Title: lgsn – Lengsin in Danio rerio

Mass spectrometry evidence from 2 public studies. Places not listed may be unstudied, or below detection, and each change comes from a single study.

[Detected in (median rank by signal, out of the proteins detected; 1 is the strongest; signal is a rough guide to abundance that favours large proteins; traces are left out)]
- eye	rank 1100 of 2700 (1 study)

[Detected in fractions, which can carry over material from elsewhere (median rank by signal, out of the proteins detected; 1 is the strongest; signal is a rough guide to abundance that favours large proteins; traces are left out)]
- lens, nucleus	rank 86 of 1500 (1 study)
- lens, cortex	rank 96 of 1600 (1 study)